Danio rerio Sidoreflexin (sfxn3)

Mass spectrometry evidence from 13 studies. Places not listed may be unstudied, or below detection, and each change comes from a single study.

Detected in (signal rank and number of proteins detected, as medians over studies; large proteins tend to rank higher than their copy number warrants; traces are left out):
• ventricle | #370 of 5000 (1 study)
• atrium | #460 of 5300 (1 study)
• PAC2 cells | #720 of 6400 (1 study)
• heart | #330 of 1200 (1 study)
• larva | #760 of 6000 (1 study)
• heart atrium | #390 of 830 (1 study)
• heart ventricle | #290 of 440 (1 study)
• eye | #780 of 2700 (1 study)
• larval trunk | #1200 of 5700 (1 study)
• endothelial cells | #790 of 2000 (1 study)
• embryo | #830 of 1500 (1 study)
• sperm | #1700 of 4700 (1 study)
• liver | #3000 of 5200 (1 study)

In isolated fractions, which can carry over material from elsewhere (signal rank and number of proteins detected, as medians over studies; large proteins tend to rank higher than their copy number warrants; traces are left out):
• skeletal muscle, mitochondria | #150 of 1100 (1 study)
• retina photoreceptors, outer segments | #180 of 1000 (1 study)

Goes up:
• bbs1 knockout vs wild type — whole eyes of adult zebrafish — 1.7-fold (n=4)
• day 14 (stationary phase) vs day 8 (exponential phase) — zebrafish PAC2 embryonic cell line cultured cells — 1.5-fold (n=4)
• day 28 (late stationary phase) vs day 4 (early exponential phase) — zebrafish PAC2 embryonic cell line cultured cells — 1.9-fold (n=3)
• day 18 (early stationary phase) vs day 7 (mid-exponential phase) — zebrafish PAC2 embryonic cell line cultured cells — 1.6-fold (n=3)